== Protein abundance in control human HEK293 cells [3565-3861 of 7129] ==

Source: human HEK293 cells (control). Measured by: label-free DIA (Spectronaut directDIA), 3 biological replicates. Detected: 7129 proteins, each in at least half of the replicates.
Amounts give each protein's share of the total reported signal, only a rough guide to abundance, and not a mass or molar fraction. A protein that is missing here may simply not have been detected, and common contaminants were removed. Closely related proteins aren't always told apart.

Rank,Symbol,Accession,Amount (ppm),Detected in
3565,PHAX,Q9H814,27,3/3
3566,MYL6B,P14649,27,3/3
3567,PXMP2,Q9NR77,27,3/3
3568,APPL1,Q9UKG1,27,3/3
3569,KMT2B,Q9UMN6,27,3/3
3570,MCAM,P43121,27,3/3
3571,NR2C2AP,Q86WQ0,27,3/3
3572,PLCG1,P19174,27,3/3
3573,GGPS1,O95749,27,3/3
3574,FOXRED1,Q96CU9,27,3/3
3575,GSN,P06396,27,3/3
3576,SLC44A1,Q8WWI5,27,3/3
3577,GALNT3,Q14435,27,3/3
3578,RELCH,Q9P260,27,3/3
3579,MCL1,Q07820,27,3/3
3580,NPTX1,Q15818,27,3/3
3581,MECR,Q9BV79,27,3/3
3582,SVIL,O95425,27,3/3
3583,MED13,Q9UHV7,27,3/3
3584,PCYOX1L,Q8NBM8,27,3/3
3585,UNC119B,A6NIH7,27,3/3
3586,RAP2B,P61225,27,3/3
3587,INF2,Q27J81,27,3/3
3588,FAM241B,Q96D05,27,3/3
3589,PEX5,P50542,27,3/3
3590,HARS2,P49590,27,3/3
3591,COQ6,Q9Y2Z9,27,3/3
3592,LMAN2L,Q9H0V9,27,3/3
3593,MCM3AP,O60318,27,3/3
3594,ANKRD46,Q86W74,27,3/3
3595,DIS3L2,Q8IYB7,27,2/3
3596,TUBAL3,A6NHL2,27,3/3
3597,TWF2,Q6IBS0,27,3/3
3598,PRIM1,P49642,27,3/3
3599,ARRB2,P32121,27,3/3
3600,POFUT2,Q9Y2G5,27,3/3
3601,STX18,Q9P2W9,27,3/3
3602,VPS33A,Q96AX1,27,3/3
3603,DHX38,Q92620,27,3/3
3604,EHD1,Q9H4M9,27,3/3
3605,TRIM24,O15164,27,3/3
3606,WDR70,Q9NW82,27,3/3
3607,ATRX,P46100,27,3/3
3608,EZH2,Q15910,27,3/3
3609,SLC5A6,Q9Y289,27,3/3
3610,ACP6,Q9NPH0,26,3/3
3611,RABEP1,Q15276,26,3/3
3612,STK3,Q13188,26,3/3
3613,MED17,Q9NVC6,26,3/3
3614,PGM5,Q15124,26,3/3
3615,FDX2,Q6P4F2,26,3/3
3616,GINS4,Q9BRT9,26,3/3
3617,SDHAF1,A6NFY7,26,3/3
3618,SMIM12,Q96EX1,26,3/3
3619,PAAF1,Q9BRP4,26,3/3
3620,TEX11,Q8IYF3,26,2/3
3621,HSD17B7,P56937,26,3/3
3622,EFL1,Q7Z2Z2,26,3/3
3623,PALS1,Q8N3R9,26,3/3
3624,MARK2,Q7KZI7,26,3/3
3625,OGFOD1,Q8N543,26,3/3
3626,GALM,Q96C23,26,3/3
3627,OSTM1,Q86WC4,26,3/3
3628,MICB,Q29980,26,3/3
3629,ITPR1,Q14643,26,3/3
3630,PLXDC2,Q6UX71,26,3/3
3631,ROCK2,O75116,26,3/3
3632,GATA6,Q92908,26,3/3
3633,FAM120A,Q9NZB2,26,3/3
3634,EP400,Q96L91,26,3/3
3635,SSBP3,Q9BWW4,26,3/3
3636,KMT2C,Q8NEZ4,26,3/3
3637,DOHH,Q9BU89,26,3/3
3638,SURF1,Q15526,26,3/3
3639,UBE3A,Q05086,26,3/3
3640,ZNF768,Q9H5H4,26,3/3
3641,SRP19,P09132,26,3/3
3642,CCDC50,Q8IVM0,26,3/3
3643,CNOT11,Q9UKZ1,26,3/3
3644,SELENOO,Q9BVL4,26,3/3
3645,PAPSS1,O43252,26,3/3
3646,FAM114A2,Q9NRY5,26,3/3
3647,POLG,P54098,26,3/3
3648,FBXL20,Q96IG2,26,3/3
3649,KIF18B,Q86Y91,26,3/3
3650,COX16,Q9P0S2,26,3/3
3651,ARMC10,Q8N2F6,26,3/3
3652,NARS2,Q96I59,26,3/3
3653,HIC2,Q96JB3,26,3/3
3654,NTHL1,P78549,26,3/3
3655,RETSAT,Q6NUM9,26,3/3
3656,COL14A1,Q05707,26,3/3
3657,DDX28,Q9NUL7,26,3/3
3658,NUDCD3,Q8IVD9,26,3/3
3659,PEX11B,O96011,26,3/3
3660,C15orf40,Q8WUR7,26,3/3
3661,SLC33A1,O00400,26,3/3
3662,GRPEL2,Q8TAA5,26,3/3
3663,ELP1,O95163,26,3/3
3664,RLF,Q13129,26,3/3
3665,HIF1AN,Q9NWT6,26,3/3
3666,NAGA,P17050,26,3/3
3667,FTL,P02792,26,3/3
3668,DVL1,O14640,26,3/3
3669,ING2,Q9H160,26,3/3
3670,CMAS,Q8NFW8,26,3/3
3671,TXN2,Q99757,26,3/3
3672,GEMIN6,Q8WXD5,26,3/3
3673,NRCAM,Q92823,26,3/3
3674,ACAD11,Q709F0,26,3/3
3675,ACADS,P16219,26,3/3
3676,MMGT1,Q8N4V1,26,3/3
3677,POLR3F,Q9H1D9,26,3/3
3678,PIP5K1A,Q99755,26,3/3
3679,POP7,O75817,26,3/3
3680,KIF1C,O43896,26,3/3
3681,PALLD,Q8WX93,26,3/3
3682,ARL15,Q9NXU5,26,3/3
3683,BRPF1,P55201,25,3/3
3684,GOLGA3,Q08378,25,3/3
3685,CAMSAP1,Q5T5Y3,25,3/3
3686,EPS8,Q12929,25,3/3
3687,C2CD5,Q86YS7,25,3/3
3688,NISCH,Q9Y2I1,25,3/3
3689,CRELD1,Q96HD1,25,3/3
3690,CTDSP1,Q9GZU7,25,3/3
3691,TTK,P33981,25,3/3
3692,SCRN1,Q12765,25,3/3
3693,ELOVL7,A1L3X0,25,3/3
3694,AGPAT2,O15120,25,3/3
3695,PLGRKT,Q9HBL7,25,3/3
3696,UBTD2,Q8WUN7,25,3/3
3697,YRDC,Q86U90,25,3/3
3698,TACC3,Q9Y6A5,25,3/3
3699,DEGS1,O15121,25,3/3
3700,FLRT2,O43155,25,3/3
3701,SLC49A4,Q96SL1,25,3/3
3702,STAT3,P40763,25,3/3
3703,ALKBH6,Q3KRA9,25,3/3
3704,SUPT7L,O94864,25,3/3
3705,ERC1,Q8IUD2,25,3/3
3706,LAMTOR2,Q9Y2Q5,25,3/3
3707,TMEM63B,Q5T3F8,25,3/3
3708,CUL5,Q93034,25,3/3
3709,COMMD4,Q9H0A8,25,3/3
3710,NT5DC1,Q5TFE4,25,3/3
3711,MEMO1,Q9Y316,25,3/3
3712,SNTB1,Q13884,25,3/3
3713,ACO1,P21399,25,3/3
3714,HMGN1,P05114,25,3/3
3715,HYCC1,Q9BYI3,25,3/3
3716,RIOK1,Q9BRS2,25,3/3
3717,GEMIN8,Q9NWZ8,25,3/3
3718,INTS3,Q68E01,25,3/3
3719,WDR26,Q9H7D7,25,3/3
3720,MRPL35,Q9NZE8,25,3/3
3721,TPD52L1,Q16890,25,3/3
3722,SLC39A14,Q15043,25,3/3
3723,UQCR10,Q9UDW1,25,3/3
3724,L3MBTL3,Q96JM7,25,3/3
3725,POGLUT1,Q8NBL1,25,3/3
3726,METTL3,Q86U44,25,3/3
3727,ORC3,Q9UBD5,25,3/3
3728,FAM8A1,Q9UBU6,25,3/3
3729,STK38L,Q9Y2H1,25,3/3
3730,INTS1,Q8N201,25,3/3
3731,HSD17B8,Q92506,25,3/3
3732,NKX2-4,Q9H2Z4,25,3/3
3733,FYN,P06241,25,3/3
3734,UPF3B,Q9BZI7,25,3/3
3735,ARFGAP3,Q9NP61,25,3/3
3736,MEAK7,Q6P9B6,25,3/3
3737,RBMXL1,Q96E39,25,3/3
3738,ASDURF,L0R819,25,3/3
3739,MED4,Q9NPJ6,25,3/3
3740,XPC,Q01831,25,3/3
3741,TRABD,Q9H4I3,25,3/3
3742,RAB1A,P62820,25,3/3
3743,ACTR6,Q9GZN1,25,3/3
3744,AARSD1,Q9BTE6,25,3/3
3745,ALG6,Q9Y672,25,3/3
3746,GGA2,Q9UJY4,25,3/3
3747,VRK3,Q8IV63,25,3/3
3748,KCTD15,Q96SI1,25,3/3
3749,MAU2,Q9Y6X3,25,3/3
3750,STX10,O60499,25,3/3
3751,FYTTD1,Q96QD9,25,3/3
3752,SPART,Q8N0X7,25,3/3
3753,MED20,Q9H944,25,3/3
3754,ANKFY1,Q9P2R3,25,3/3
3755,NFIB,O00712,25,3/3
3756,VMP1,Q96GC9,25,3/3
3757,PANK4,Q9NVE7,25,3/3
3758,UBE2G1,P62253,24,3/3
3759,SPTBN2,O15020,24,3/3
3760,IRF2BPL,Q9H1B7,24,3/3
3761,CFAP298,P57076,24,3/3
3762,RAB31,Q13636,24,3/3
3763,MTARC2,Q969Z3,24,3/3
3764,INTS5,Q6P9B9,24,3/3
3765,GID8,Q9NWU2,24,3/3
3766,MICA,Q29983,24,3/3
3767,SLC27A2,O14975,24,3/3
3768,PPP4R1,Q8TF05,24,3/3
3769,DNAJC12,Q9UKB3,24,3/3
3770,RNF114,Q9Y508,24,3/3
3771,MEPCE,Q7L2J0,24,3/3
3772,SLC30A7,Q8NEW0,24,3/3
3773,SWAP70,Q9UH65,24,3/3
3774,COPRS,Q9NQ92,24,3/3
3775,SPC25,Q9HBM1,24,3/3
3776,CTSA,P10619,24,3/3
3777,CNOT9,Q92600,24,3/3
3778,SNRNP27,Q8WVK2,24,3/3
3779,SMAP1,Q8IYB5,24,3/3
3780,FNDC3A,Q9Y2H6,24,3/3
3781,ALG13,Q9NP73,24,3/3
3782,RPP30,P78346,24,3/3
3783,NCBP2AS2,Q69YL0,24,3/3
3784,ARPIN,Q7Z6K5,24,3/3
3785,DCTN4,Q9UJW0,24,3/3
3786,INTS10,Q9NVR2,24,3/3
3787,RAB22A,Q9UL26,24,3/3
3788,MYO9B,Q13459,24,3/3
3789,SETD2,Q9BYW2,24,3/3
3790,CANT1,Q8WVQ1,24,3/3
3791,ARHGAP1,Q07960,24,3/3
3792,MAOA,P21397,24,3/3
3793,STX16,O14662,24,3/3
3794,CHMP4A,Q9BY43,24,3/3
3795,MIF4GD,A9UHW6,24,3/3
3796,OCRL,Q01968,24,3/3
3797,NOA1,Q8NC60,24,3/3
3798,SFXN4,Q6P4A7,24,3/3
3799,SFT2D3,Q587I9,24,3/3
3800,CDC42BPB,Q9Y5S2,24,3/3
3801,MON2,Q7Z3U7,24,3/3
3802,ERGIC2,Q96RQ1,24,3/3
3803,DBNL,Q9UJU6,24,3/3
3804,AAGAB,Q6PD74,24,3/3
3805,H6PD,O95479,24,3/3
3806,RELA,Q04206,24,3/3
3807,ORC6,Q9Y5N6,24,3/3
3808,DHODH,Q02127,24,3/3
3809,CRELD2,Q6UXH1,24,3/3
3810,BCAM,P50895,24,3/3
3811,CEP89,Q96ST8,24,3/3
3812,YKT6,O15498,24,3/3
3813,GABPA,Q06546,24,3/3
3814,CDK5RAP2,Q96SN8,24,3/3
3815,TWSG1,Q9GZX9,24,3/3
3816,SLC27A3,Q5K4L6,24,3/3
3817,MYO19,Q96H55,24,3/3
3818,PLIN3,O60664,24,3/3
3819,KDM3B,Q7LBC6,24,3/3
3820,RNF149,Q8NC42,24,3/3
3821,CBX2,Q14781,24,3/3
3822,MFN1,Q8IWA4,24,3/3
3823,STXBP1,P61764,24,3/3
3824,SDHAF2,Q9NX18,24,3/3
3825,THG1L,Q9NWX6,24,3/3
3826,PAXX,Q9BUH6,24,3/3
3827,TRIM65,Q6PJ69,24,3/3
3828,PRX,Q9BXM0,24,3/3
3829,WDR55,Q9H6Y2,24,3/3
3830,CD58,P19256,24,3/3
3831,CYP20A1,Q6UW02,24,3/3
3832,SLAIN2,Q9P270,24,3/3
3833,CHEK2,O96017,24,3/3
3834,PATL1,Q86TB9,24,3/3
3835,NEMF,O60524,24,3/3
3836,MAD2L2,Q9UI95,24,3/3
3837,NMD3,Q96D46,24,3/3
3838,GINS3,Q9BRX5,24,3/3
3839,RCC1L,Q96I51,24,3/3
3840,BAG5,Q9UL15,24,3/3
3841,COG5,Q9UP83,24,3/3
3842,SCFD2,Q8WU76,24,3/3
3843,UBE2Q2,Q8WVN8,23,3/3
3844,ARG2,P78540,23,3/3
3845,KIAA0319L,Q8IZA0,23,3/3
3846,ASCC2,Q9H1I8,23,3/3
3847,ZNF444,Q8N0Y2,23,3/3
3848,CDYL,Q9Y232,23,3/3
3849,KGD4,P82909,23,3/3
3850,RCE1,Q9Y256,23,3/3
3851,EFR3B,Q9Y2G0,23,3/3
3852,MT-ND5,P03915,23,3/3
3853,SMAD2,Q15796,23,3/3
3854,DUSP11,O75319,23,3/3
3855,FAM98B,Q52LJ0,23,3/3
3856,CETN3,O15182,23,3/3
3857,MICU1,Q9BPX6,23,3/3
3858,STAM2,O75886,23,3/3
3859,EMC10,Q5UCC4,23,3/3
3860,PTP4A1,Q93096,23,3/3
3861,PRKRA,O75569,23,3/3